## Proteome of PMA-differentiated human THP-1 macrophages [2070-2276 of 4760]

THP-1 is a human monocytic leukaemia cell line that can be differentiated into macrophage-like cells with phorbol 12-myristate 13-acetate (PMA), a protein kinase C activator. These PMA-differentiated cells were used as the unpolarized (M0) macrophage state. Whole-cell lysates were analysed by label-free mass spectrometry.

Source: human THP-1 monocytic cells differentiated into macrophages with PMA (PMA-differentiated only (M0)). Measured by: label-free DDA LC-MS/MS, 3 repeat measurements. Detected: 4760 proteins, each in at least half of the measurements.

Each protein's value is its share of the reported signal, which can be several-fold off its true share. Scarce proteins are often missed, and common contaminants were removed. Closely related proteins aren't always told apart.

{"rank": 2070, "gene name": "SNX12", "description": "Sorting nexin-12", "abundance (ppm)": 32}
{"rank": 2071, "gene name": "BCAS2", "description": "Pre-mRNA-splicing factor SPF27", "abundance (ppm)": 32}
{"rank": 2072, "gene name": "NSFL1C", "description": "NSFL1 cofactor p47", "abundance (ppm)": 32}
{"rank": 2073, "gene name": "IFIT2", "description": "Interferon-induced protein with tetratricopeptide repeats 2", "abundance (ppm)": 32}
{"rank": 2074, "gene name": "NDUFS5", "description": "NADH dehydrogenase [ubiquinone] iron-sulfur protein 5", "abundance (ppm)": 32}
{"rank": 2075, "gene name": "NPTN", "description": "Neuroplastin", "abundance (ppm)": 32}
{"rank": 2076, "gene name": "CTSA", "description": "Lysosomal protective protein", "abundance (ppm)": 32}
{"rank": 2077, "gene name": "MYG1", "description": "MYG1 exonuclease", "abundance (ppm)": 32}
{"rank": 2078, "gene name": "SPART", "description": "Spartin", "abundance (ppm)": 32}
{"rank": 2079, "gene name": "NDUFB10", "description": "NADH dehydrogenase [ubiquinone] 1 beta subcomplex subunit 10", "abundance (ppm)": 32}
{"rank": 2080, "gene name": "NUP43", "description": "Nucleoporin Nup43", "abundance (ppm)": 32}
{"rank": 2081, "gene name": "ARFGAP3", "description": "ADP-ribosylation factor GTPase-activating protein 3", "abundance (ppm)": 32}
{"rank": 2082, "gene name": "EIF2B2", "description": "Translation initiation factor eIF2B subunit beta", "abundance (ppm)": 32}
{"rank": 2083, "gene name": "MRPL13", "description": "Large ribosomal subunit protein uL13m", "abundance (ppm)": 32}
{"rank": 2084, "gene name": "FNTA", "description": "Protein farnesyltransferase/geranylgeranyltransferase type-1 subunit alpha", "abundance (ppm)": 32}
{"rank": 2085, "gene name": "NR3C1", "description": "Glucocorticoid receptor", "abundance (ppm)": 32}
{"rank": 2086, "gene name": "CHTOP", "description": "Chromatin target of PRMT1 protein", "abundance (ppm)": 32}
{"rank": 2087, "gene name": "TM9SF4", "description": "Transmembrane 9 superfamily member 4", "abundance (ppm)": 32}
{"rank": 2088, "gene name": "DNAJC13", "description": "DnaJ homolog subfamily C member 13", "abundance (ppm)": 32}
{"rank": 2089, "gene name": "ZC3H4", "description": "Zinc finger CCCH domain-containing protein 4", "abundance (ppm)": 32}
{"rank": 2090, "gene name": "PPP6C", "description": "Serine/threonine-protein phosphatase 6 catalytic subunit", "abundance (ppm)": 32}
{"rank": 2091, "gene name": "OTUD4", "description": "OTU domain-containing protein 4", "abundance (ppm)": 32}
{"rank": 2092, "gene name": "AARS2", "description": "Alanine--tRNA ligase, mitochondrial", "abundance (ppm)": 31}
{"rank": 2093, "gene name": "WDR11", "description": "WD repeat-containing protein 11", "abundance (ppm)": 31}
{"rank": 2094, "gene name": "MICALL1", "description": "MICAL-like protein 1", "abundance (ppm)": 31}
{"rank": 2095, "gene name": "RFC2", "description": "Replication factor C subunit 2", "abundance (ppm)": 31}
{"rank": 2096, "gene name": "ERGIC3", "description": "Endoplasmic reticulum-Golgi intermediate compartment protein 3", "abundance (ppm)": 31}
{"rank": 2097, "gene name": "NIFK", "description": "MKI67 FHA domain-interacting nucleolar phosphoprotein", "abundance (ppm)": 31}
{"rank": 2098, "gene name": "CNBP", "description": "CCHC-type zinc finger nucleic acid binding protein", "abundance (ppm)": 31}
{"rank": 2099, "gene name": "POLR2A", "description": "DNA-directed RNA polymerase II subunit RPB1", "abundance (ppm)": 31}
{"rank": 2100, "gene name": "MRPL21", "description": "Large ribosomal subunit protein bL21m", "abundance (ppm)": 31}
{"rank": 2101, "gene name": "LSM12", "description": "Protein LSM12", "abundance (ppm)": 31}
{"rank": 2102, "gene name": "ARAP1", "description": "Arf-GAP with Rho-GAP domain, ANK repeat and PH domain-containing protein 1", "abundance (ppm)": 31}
{"rank": 2103, "gene name": "CCDC6", "description": "Coiled-coil domain-containing protein 6", "abundance (ppm)": 31}
{"rank": 2104, "gene name": "TSFM", "description": "Elongation factor Ts, mitochondrial", "abundance (ppm)": 31}
{"rank": 2105, "gene name": "CPOX", "description": "Oxygen-dependent coproporphyrinogen-III oxidase, mitochondrial", "abundance (ppm)": 31}
{"rank": 2106, "gene name": "GGT1", "description": "Glutathione hydrolase 1 proenzyme", "abundance (ppm)": 31}
{"rank": 2107, "gene name": "THUMPD1", "description": "THUMP domain-containing protein 1", "abundance (ppm)": 31}
{"rank": 2108, "gene name": "RNASE2", "description": "Non-secretory ribonuclease", "abundance (ppm)": 31}
{"rank": 2109, "gene name": "ACO1", "description": "Cytoplasmic aconitate hydratase", "abundance (ppm)": 31}
{"rank": 2110, "gene name": "ANO6", "description": "Anoctamin-6", "abundance (ppm)": 31}
{"rank": 2111, "gene name": "GLRX5", "description": "Glutaredoxin-related protein 5, mitochondrial", "abundance (ppm)": 31}
{"rank": 2112, "gene name": "SUMF2", "description": "Inactive C-alpha-formylglycine-generating enzyme 2", "abundance (ppm)": 31}
{"rank": 2113, "gene name": "WDR82", "description": "WD repeat-containing protein 82", "abundance (ppm)": 31}
{"rank": 2114, "gene name": "NOSIP", "description": "Nitric oxide synthase-interacting protein", "abundance (ppm)": 31}
{"rank": 2115, "gene name": "SRC", "description": "Proto-oncogene tyrosine-protein kinase Src", "abundance (ppm)": 31}
{"rank": 2116, "gene name": "BCCIP", "description": "BRCA2 and CDKN1A-interacting protein", "abundance (ppm)": 31}
{"rank": 2117, "gene name": "OXSR1", "description": "Serine/threonine-protein kinase OSR1", "abundance (ppm)": 31}
{"rank": 2118, "gene name": "ABCB7", "description": "Iron-sulfur clusters transporter ABCB7, mitochondrial", "abundance (ppm)": 31}
{"rank": 2119, "gene name": "ECM1", "description": "Extracellular matrix protein 1", "abundance (ppm)": 31}
{"rank": 2120, "gene name": "COA7", "description": "Cytochrome c oxidase assembly factor 7", "abundance (ppm)": 31}
{"rank": 2121, "gene name": "PLOD1", "description": "Procollagen-lysine,2-oxoglutarate 5-dioxygenase 1", "abundance (ppm)": 31}
{"rank": 2122, "gene name": "SEH1L", "description": "Nucleoporin SEH1", "abundance (ppm)": 31}
{"rank": 2123, "gene name": "NAB2", "description": "NGFI-A-binding protein 2", "abundance (ppm)": 31}
{"rank": 2124, "gene name": "ARHGAP15", "description": "Rho GTPase-activating protein 15", "abundance (ppm)": 30}
{"rank": 2125, "gene name": "CLIC6", "description": "Chloride intracellular channel protein 6", "abundance (ppm)": 30}
{"rank": 2126, "gene name": "CARD9", "description": "Caspase recruitment domain-containing protein 9", "abundance (ppm)": 30}
{"rank": 2127, "gene name": "ASAP1", "description": "Arf-GAP with SH3 domain, ANK repeat and PH domain-containing protein 1", "abundance (ppm)": 30}
{"rank": 2128, "gene name": "SCAF4", "description": "SR-related and CTD-associated factor 4", "abundance (ppm)": 30}
{"rank": 2129, "gene name": "SNRPB2", "description": "U2 small nuclear ribonucleoprotein B''", "abundance (ppm)": 30}
{"rank": 2130, "gene name": "MSRA", "description": "Mitochondrial peptide methionine sulfoxide reductase", "abundance (ppm)": 30}
{"rank": 2131, "gene name": "EIF2B3", "description": "Translation initiation factor eIF2B subunit gamma", "abundance (ppm)": 30}
{"rank": 2132, "gene name": "PPP2CA", "description": "Serine/threonine-protein phosphatase 2A catalytic subunit alpha isoform", "abundance (ppm)": 30}
{"rank": 2133, "gene name": "NSDHL", "description": "Sterol-4-alpha-carboxylate 3-dehydrogenase, decarboxylating", "abundance (ppm)": 30}
{"rank": 2134, "gene name": "RBMXL1", "description": "RNA binding motif protein, X-linked-like-1", "abundance (ppm)": 30}
{"rank": 2135, "gene name": "EPN1", "description": "Epsin-1", "abundance (ppm)": 30}
{"rank": 2136, "gene name": "NDUFA10", "description": "NADH dehydrogenase [ubiquinone] 1 alpha subcomplex subunit 10, mitochondrial", "abundance (ppm)": 30}
{"rank": 2137, "gene name": "KIF2A", "description": "Kinesin-like protein KIF2A", "abundance (ppm)": 30}
{"rank": 2138, "gene name": "UBE2V2", "description": "Ubiquitin-conjugating enzyme E2 variant 2", "abundance (ppm)": 30}
{"rank": 2139, "gene name": "RBM12B", "description": "RNA-binding protein 12B", "abundance (ppm)": 30}
{"rank": 2140, "gene name": "TIMM50", "description": "Mitochondrial import inner membrane translocase subunit TIM50", "abundance (ppm)": 30}
{"rank": 2141, "gene name": "LIPA", "description": "Lysosomal acid lipase/cholesteryl ester hydrolase", "abundance (ppm)": 30}
{"rank": 2142, "gene name": "RCOR1", "description": "REST corepressor 1", "abundance (ppm)": 30}
{"rank": 2143, "gene name": "GOPC", "description": "Golgi-associated PDZ and coiled-coil motif-containing protein", "abundance (ppm)": 30}
{"rank": 2144, "gene name": "PSMD10", "description": "26S proteasome non-ATPase regulatory subunit 10", "abundance (ppm)": 30}
{"rank": 2145, "gene name": "CPSF1", "description": "Cleavage and polyadenylation specificity factor subunit 1", "abundance (ppm)": 30}
{"rank": 2146, "gene name": "TNFAIP2", "description": "Tumor necrosis factor alpha-induced protein 2", "abundance (ppm)": 30}
{"rank": 2147, "gene name": "ACACA", "description": "Acetyl-CoA carboxylase 1", "abundance (ppm)": 30}
{"rank": 2148, "gene name": "CRYZL1", "description": "Quinone oxidoreductase-like protein 1", "abundance (ppm)": 30}
{"rank": 2149, "gene name": "DHRS9", "description": "Dehydrogenase/reductase SDR family member 9", "abundance (ppm)": 30}
{"rank": 2150, "gene name": "MTCH1", "description": "Mitochondrial carrier homolog 1", "abundance (ppm)": 30}
{"rank": 2151, "gene name": "POTEJ", "description": "POTE ankyrin domain family member J", "abundance (ppm)": 30}
{"rank": 2152, "gene name": "PTPN23", "description": "Tyrosine-protein phosphatase non-receptor type 23", "abundance (ppm)": 30}
{"rank": 2153, "gene name": "TRMT1L", "description": "tRNA (guanine(27)-N(2))-dimethyltransferase", "abundance (ppm)": 30}
{"rank": 2154, "gene name": "LUZP1", "description": "Leucine zipper protein 1", "abundance (ppm)": 30}
{"rank": 2155, "gene name": "HSPA14", "description": "Heat shock 70 kDa protein 14", "abundance (ppm)": 30}
{"rank": 2156, "gene name": "COMMD9", "description": "COMM domain-containing protein 9", "abundance (ppm)": 30}
{"rank": 2157, "gene name": "RASAL2", "description": "Ras GTPase-activating protein nGAP", "abundance (ppm)": 30}
{"rank": 2158, "gene name": "TOM1", "description": "Target of Myb1 membrane trafficking protein", "abundance (ppm)": 30}
{"rank": 2159, "gene name": "COX6A1", "description": "Cytochrome c oxidase subunit 6A1, mitochondrial", "abundance (ppm)": 30}
{"rank": 2160, "gene name": "CAMK1", "description": "Calcium/calmodulin-dependent protein kinase type 1", "abundance (ppm)": 30}
{"rank": 2161, "gene name": "THOC6", "description": "THO complex subunit 6", "abundance (ppm)": 29}
{"rank": 2162, "gene name": "DNAJC11", "description": "DnaJ homolog subfamily C member 11", "abundance (ppm)": 29}
{"rank": 2163, "gene name": "NUP153", "description": "Nuclear pore complex protein Nup153", "abundance (ppm)": 29}
{"rank": 2164, "gene name": "VPS25", "description": "Vacuolar protein-sorting-associated protein 25", "abundance (ppm)": 29}
{"rank": 2165, "gene name": "SLC2A1", "description": "Solute carrier family 2, facilitated glucose transporter member 1", "abundance (ppm)": 29}
{"rank": 2166, "gene name": "SURF4", "description": "Surfeit locus protein 4", "abundance (ppm)": 29}
{"rank": 2167, "gene name": "DRAP1", "description": "Dr1-associated corepressor", "abundance (ppm)": 29}
{"rank": 2168, "gene name": "NES", "description": "Nestin", "abundance (ppm)": 29}
{"rank": 2169, "gene name": "CBX1", "description": "Chromobox protein homolog 1", "abundance (ppm)": 29}
{"rank": 2170, "gene name": "WASHC5", "description": "WASH complex subunit 5", "abundance (ppm)": 29}
{"rank": 2171, "gene name": "VCPIP1", "description": "Deubiquitinating protein VCPIP1", "abundance (ppm)": 29}
{"rank": 2172, "gene name": "PDE12", "description": "2',5'-phosphodiesterase 12", "abundance (ppm)": 29}
{"rank": 2173, "gene name": "GTF2F1", "description": "General transcription factor IIF subunit 1", "abundance (ppm)": 29}
{"rank": 2174, "gene name": "UBTF", "description": "Nucleolar transcription factor 1", "abundance (ppm)": 29}
{"rank": 2175, "gene name": "ERBIN", "description": "Erbin", "abundance (ppm)": 29}
{"rank": 2176, "gene name": "GALM", "description": "Galactose mutarotase", "abundance (ppm)": 29}
{"rank": 2177, "gene name": "PCCA", "description": "Propionyl-CoA carboxylase alpha chain, mitochondrial", "abundance (ppm)": 29}
{"rank": 2178, "gene name": "DCTD", "description": "Deoxycytidylate deaminase", "abundance (ppm)": 29}
{"rank": 2179, "gene name": "DDI2", "description": "Protein DDI1 homolog 2", "abundance (ppm)": 29}
{"rank": 2180, "gene name": "MCCC1", "description": "Methylcrotonoyl-CoA carboxylase subunit alpha, mitochondrial", "abundance (ppm)": 29}
{"rank": 2181, "gene name": "SEC24D", "description": "Protein transport protein Sec24D", "abundance (ppm)": 29}
{"rank": 2182, "gene name": "TDO2", "description": "Tryptophan 2,3-dioxygenase", "abundance (ppm)": 29}
{"rank": 2183, "gene name": "RAP1A", "description": "Ras-related protein Rap-1A", "abundance (ppm)": 29}
{"rank": 2184, "gene name": "RBM34", "description": "RNA-binding protein 34", "abundance (ppm)": 29}
{"rank": 2185, "gene name": "ARFGAP1", "description": "ADP-ribosylation factor GTPase-activating protein 1", "abundance (ppm)": 29}
{"rank": 2186, "gene name": "MYCBP2", "description": "E3 ubiquitin-protein ligase MYCBP2", "abundance (ppm)": 29}
{"rank": 2187, "gene name": "PPP1R14B", "description": "Protein phosphatase 1 regulatory subunit 14B", "abundance (ppm)": 29}
{"rank": 2188, "gene name": "TGM2", "description": "Protein-glutamine gamma-glutamyltransferase 2", "abundance (ppm)": 29}
{"rank": 2189, "gene name": "SLC25A22", "description": "Mitochondrial glutamate carrier 1", "abundance (ppm)": 29}
{"rank": 2190, "gene name": "VAMP2", "description": "Vesicle-associated membrane protein 2", "abundance (ppm)": 29}
{"rank": 2191, "gene name": "LSM1", "description": "U6 snRNA-associated Sm-like protein LSm1", "abundance (ppm)": 28}
{"rank": 2192, "gene name": "MCFD2", "description": "Multiple coagulation factor deficiency protein 2", "abundance (ppm)": 28}
{"rank": 2193, "gene name": "RGCC", "description": "Regulator of cell cycle RGCC", "abundance (ppm)": 28}
{"rank": 2194, "gene name": "MFSD10", "description": "Major facilitator superfamily domain-containing protein 10", "abundance (ppm)": 28}
{"rank": 2195, "gene name": "MRPL1", "description": "Large ribosomal subunit protein uL1m", "abundance (ppm)": 28}
{"rank": 2196, "gene name": "MRPL44", "description": "Large ribosomal subunit protein mL44", "abundance (ppm)": 28}
{"rank": 2197, "gene name": "GEMIN5", "description": "Gem-associated protein 5", "abundance (ppm)": 28}
{"rank": 2198, "gene name": "IFITM3", "description": "Interferon-induced transmembrane protein 3", "abundance (ppm)": 28}
{"rank": 2199, "gene name": "LAPTM5", "description": "Lysosomal-associated transmembrane protein 5", "abundance (ppm)": 28}
{"rank": 2200, "gene name": "NCSTN", "description": "Nicastrin", "abundance (ppm)": 28}
{"rank": 2201, "gene name": "GALT", "description": "Galactose-1-phosphate uridylyltransferase", "abundance (ppm)": 28}
{"rank": 2202, "gene name": "NIPSNAP2", "description": "Protein NipSnap homolog 2", "abundance (ppm)": 28}
{"rank": 2203, "gene name": "MTA1", "description": "Metastasis-associated protein MTA1", "abundance (ppm)": 28}
{"rank": 2204, "gene name": "NUP35", "description": "Nucleoporin NUP35", "abundance (ppm)": 28}
{"rank": 2205, "gene name": "DHFR", "description": "Dihydrofolate reductase", "abundance (ppm)": 28}
{"rank": 2206, "gene name": "NPC1", "description": "NPC intracellular cholesterol transporter 1", "abundance (ppm)": 28}
{"rank": 2207, "gene name": "SLC25A13", "description": "Electrogenic aspartate/glutamate antiporter SLC25A13, mitochondrial", "abundance (ppm)": 28}
{"rank": 2208, "gene name": "NUP133", "description": "Nuclear pore complex protein Nup133", "abundance (ppm)": 28}
{"rank": 2209, "gene name": "ATP5MJ", "description": "ATP synthase F(0) complex subunit j, mitochondrial", "abundance (ppm)": 28}
{"rank": 2210, "gene name": "ATP2B4", "description": "Plasma membrane calcium-transporting ATPase 4", "abundance (ppm)": 28}
{"rank": 2211, "gene name": "DNAJC5", "description": "DnaJ homolog subfamily C member 5", "abundance (ppm)": 28}
{"rank": 2212, "gene name": "AZU1", "description": "Azurocidin", "abundance (ppm)": 28}
{"rank": 2213, "gene name": "CD47", "description": "Leukocyte surface antigen CD47", "abundance (ppm)": 28}
{"rank": 2214, "gene name": "PHF6", "description": "PHD finger protein 6", "abundance (ppm)": 28}
{"rank": 2215, "gene name": "SHC1", "description": "SHC-transforming protein 1", "abundance (ppm)": 27}
{"rank": 2216, "gene name": "DIABLO", "description": "Diablo IAP-binding mitochondrial protein", "abundance (ppm)": 27}
{"rank": 2217, "gene name": "ABCD3", "description": "ATP-binding cassette sub-family D member 3", "abundance (ppm)": 27}
{"rank": 2218, "gene name": "PPM1F", "description": "Protein phosphatase 1F", "abundance (ppm)": 27}
{"rank": 2219, "gene name": "GMPR2", "description": "GMP reductase 2", "abundance (ppm)": 27}
{"rank": 2220, "gene name": "PNPO", "description": "Pyridoxine-5'-phosphate oxidase", "abundance (ppm)": 27}
{"rank": 2221, "gene name": "NOP14", "description": "Nucleolar protein 14", "abundance (ppm)": 27}
{"rank": 2222, "gene name": "ZPR1", "description": "Zinc finger protein ZPR1", "abundance (ppm)": 27}
{"rank": 2223, "gene name": "DNPEP", "description": "Aspartyl aminopeptidase", "abundance (ppm)": 27}
{"rank": 2224, "gene name": "NUP37", "description": "Nucleoporin Nup37", "abundance (ppm)": 27}
{"rank": 2225, "gene name": "CERS2", "description": "Ceramide synthase 2", "abundance (ppm)": 27}
{"rank": 2226, "gene name": "ABRAXAS2", "description": "BRISC complex subunit Abraxas 2", "abundance (ppm)": 27}
{"rank": 2227, "gene name": "SMARCE1", "description": "SWI/SNF-related matrix-associated actin-dependent regulator of chromatin subfamily E member 1", "abundance (ppm)": 27}
{"rank": 2228, "gene name": "MRPL53", "description": "Large ribosomal subunit protein mL53", "abundance (ppm)": 27}
{"rank": 2229, "gene name": "DNAJC2", "description": "DnaJ homolog subfamily C member 2", "abundance (ppm)": 27}
{"rank": 2230, "gene name": "CIAO1", "description": "Probable cytosolic iron-sulfur protein assembly protein CIAO1", "abundance (ppm)": 27}
{"rank": 2231, "gene name": "FKBP15", "description": "FK506-binding protein 15", "abundance (ppm)": 27}
{"rank": 2232, "gene name": "AP2S1", "description": "AP-2 complex subunit sigma", "abundance (ppm)": 27}
{"rank": 2233, "gene name": "WDR37", "description": "WD repeat-containing protein 37", "abundance (ppm)": 27}
{"rank": 2234, "gene name": "TKFC", "description": "Triokinase/FMN cyclase", "abundance (ppm)": 27}
{"rank": 2235, "gene name": "MSH2", "description": "DNA mismatch repair protein Msh2", "abundance (ppm)": 27}
{"rank": 2236, "gene name": "NDUFA13", "description": "NADH dehydrogenase [ubiquinone] 1 alpha subcomplex subunit 13", "abundance (ppm)": 27}
{"rank": 2237, "gene name": "IMPDH1", "description": "Inosine-5'-monophosphate dehydrogenase 1", "abundance (ppm)": 27}
{"rank": 2238, "gene name": "SKIC2", "description": "Superkiller complex protein 2", "abundance (ppm)": 27}
{"rank": 2239, "gene name": "GATAD2B", "description": "Transcriptional repressor p66-beta", "abundance (ppm)": 27}
{"rank": 2240, "gene name": "IQGAP2", "description": "Ras GTPase-activating-like protein IQGAP2", "abundance (ppm)": 27}
{"rank": 2241, "gene name": "GOLGA5", "description": "Golgin subfamily A member 5", "abundance (ppm)": 27}
{"rank": 2242, "gene name": "ISOC1", "description": "Isochorismatase domain-containing protein 1", "abundance (ppm)": 27}
{"rank": 2243, "gene name": "PRPF31", "description": "U4/U6 small nuclear ribonucleoprotein Prp31", "abundance (ppm)": 27}
{"rank": 2244, "gene name": "SPATS2L", "description": "SPATS2-like protein", "abundance (ppm)": 26}
{"rank": 2245, "gene name": "SETD3", "description": "Actin-histidine N-methyltransferase", "abundance (ppm)": 26}
{"rank": 2246, "gene name": "MKI67", "description": "Proliferation marker protein Ki-67", "abundance (ppm)": 26}
{"rank": 2247, "gene name": "PTPN2", "description": "Tyrosine-protein phosphatase non-receptor type 2", "abundance (ppm)": 26}
{"rank": 2248, "gene name": "DCTPP1", "description": "dCTP pyrophosphatase 1", "abundance (ppm)": 26}
{"rank": 2249, "gene name": "PPP4R1", "description": "Serine/threonine-protein phosphatase 4 regulatory subunit 1", "abundance (ppm)": 26}
{"rank": 2250, "gene name": "CDC123", "description": "Translation initiation factor eIF2 assembly protein", "abundance (ppm)": 26}
{"rank": 2251, "gene name": "AP3S1", "description": "AP-3 complex subunit sigma-1", "abundance (ppm)": 26}
{"rank": 2252, "gene name": "PPP4R2", "description": "Serine/threonine-protein phosphatase 4 regulatory subunit 2", "abundance (ppm)": 26}
{"rank": 2253, "gene name": "PTRHD1", "description": "Putative peptidyl-tRNA hydrolase PTRHD1", "abundance (ppm)": 26}
{"rank": 2254, "gene name": "TBL3", "description": "Transducin beta-like protein 3", "abundance (ppm)": 26}
{"rank": 2255, "gene name": "HACD3", "description": "Very-long-chain (3R)-3-hydroxyacyl-CoA dehydratase 3", "abundance (ppm)": 26}
{"rank": 2256, "gene name": "MRPL15", "description": "Large ribosomal subunit protein uL15m", "abundance (ppm)": 26}
{"rank": 2257, "gene name": "SLC7A5", "description": "Large neutral amino acids transporter small subunit 1", "abundance (ppm)": 26}
{"rank": 2258, "gene name": "NCOA5", "description": "Nuclear receptor coactivator 5", "abundance (ppm)": 26}
{"rank": 2259, "gene name": "ELMO1", "description": "Engulfment and cell motility protein 1", "abundance (ppm)": 26}
{"rank": 2260, "gene name": "TP53BP1", "description": "TP53-binding protein 1", "abundance (ppm)": 26}
{"rank": 2261, "gene name": "GCLM", "description": "Glutamate--cysteine ligase regulatory subunit", "abundance (ppm)": 26}
{"rank": 2262, "gene name": "SGK3", "description": "Serine/threonine-protein kinase Sgk3", "abundance (ppm)": 26}
{"rank": 2263, "gene name": "CRAT", "description": "Carnitine O-acetyltransferase", "abundance (ppm)": 26}
{"rank": 2264, "gene name": "TBC1D13", "description": "TBC1 domain family member 13", "abundance (ppm)": 26}
{"rank": 2265, "gene name": "NCAPD2", "description": "Condensin complex subunit 1", "abundance (ppm)": 26}
{"rank": 2266, "gene name": "NUDCD2", "description": "NudC domain-containing protein 2", "abundance (ppm)": 26}
{"rank": 2267, "gene name": "TBC1D8B", "description": "TBC1 domain family member 8B", "abundance (ppm)": 26}
{"rank": 2268, "gene name": "ARFGAP2", "description": "ADP-ribosylation factor GTPase-activating protein 2", "abundance (ppm)": 26}
{"rank": 2269, "gene name": "PDCL3", "description": "Phosducin-like protein 3", "abundance (ppm)": 26}
{"rank": 2270, "gene name": "STING1", "description": "Stimulator of interferon genes protein", "abundance (ppm)": 26}
{"rank": 2271, "gene name": "AKAP8L", "description": "A-kinase anchor protein 8-like", "abundance (ppm)": 26}
{"rank": 2272, "gene name": "NDUFA2", "description": "NADH dehydrogenase [ubiquinone] 1 alpha subcomplex subunit 2", "abundance (ppm)": 26}
{"rank": 2273, "gene name": "DOCK11", "description": "Dedicator of cytokinesis protein 11", "abundance (ppm)": 26}
{"rank": 2274, "gene name": "POLR1C", "description": "DNA-directed RNA polymerases I and III subunit RPAC1", "abundance (ppm)": 26}
{"rank": 2275, "gene name": "PIP5K1A", "description": "Phosphatidylinositol 4-phosphate 5-kinase type-1 alpha", "abundance (ppm)": 26}
{"rank": 2276, "gene name": "NAGA", "description": "Alpha-N-acetylgalactosaminidase", "abundance (ppm)": 26}